## Importin subunit alpha-3 (ima-3), Caenorhabditis elegans [Q19969]

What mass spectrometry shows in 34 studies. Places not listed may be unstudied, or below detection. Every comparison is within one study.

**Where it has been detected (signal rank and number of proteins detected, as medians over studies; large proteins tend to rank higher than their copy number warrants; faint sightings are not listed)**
- whole animal; rank 570 of 4700 (4 studies, 530 to 860)
- embryo; rank 430 of 1900 (1 study)
- larva; rank 600 of 3300 (1 study)
- whole organism; rank 750 of 4100 (6 studies, 550 to 1100)
- gonad; rank 590 of 2500 (1 study)
- whole body; rank 850 of 5100 (8 studies, middle half 740 to 1000)
- germline; rank 350 of 720 (1 study)
- dauer larva; rank 730 of 3100 (1 study)
- gravid adult; rank 770 of 3400 (1 study)
- whole worm; rank 550 of 1400 (1 study)
- L4 larva; rank 970 of 3800 (2 studies, 930 to 1000)
- young adult; rank 900 of 3000 (4 studies, 540 to 2700)
- adult worm; rank 860 of 2100 (1 study)
- intestine; rank 950 of 2100 (1 study)

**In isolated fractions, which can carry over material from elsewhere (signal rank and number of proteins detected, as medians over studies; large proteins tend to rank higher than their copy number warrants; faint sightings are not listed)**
- whole-animal lysate, insoluble fraction; rank 440 of 2700 (1 study)
- whole animal, insoluble fraction; rank 610 of 3900 (1 study)
- L4 larva, mitochondria; rank 770 of 5900 (1 study)
- whole-animal lysate, soluble fraction; rank 810 of 4000 (1 study)
- whole animal, polysomes; rank 780 of 2900 (1 study)

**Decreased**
- day 5 vs day 1 of adulthood, wild type — whole adult C. elegans worms — 2.1× (n=4)
- day 15 vs day 1 of adulthood, wild type — whole adult C. elegans worms — 3.2× (n=4)
- adult day 12 vs adult day 2, both control RNAi — whole adult Caenorhabditis elegans worms fed E. coli HT115 — 1.9× (n=5)

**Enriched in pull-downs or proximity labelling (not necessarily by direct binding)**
- GCN-1 pull-down vs N2 control — GFP-Trap pull-downs from Caenorhabditis elegans — 3.8× (n=3)
- DAF-16::TurboID pull-down vs control line pull-down, wild-type background — streptavidin pull-downs of biotinylated proteins from whole Caenorhabditis elegans animals — 25× (n=3)
- TurboID::NPP-14 pull-down vs TurboID::PIE-1 3'UTR control — TurboID proximity-labelling pull-downs from adult Caenorhabditis elegans — 8.4× (n=3)

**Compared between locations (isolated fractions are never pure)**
- gonad vs intestine, single-worm tissue — Caenorhabditis elegans — 2.3× higher (n=6)
- gonad vs intestine, tissue pooled from five worms — Caenorhabditis elegans — 1.7× higher (n=4)
- gonad vs intestine — Caenorhabditis elegans — 4.6× higher (n=3)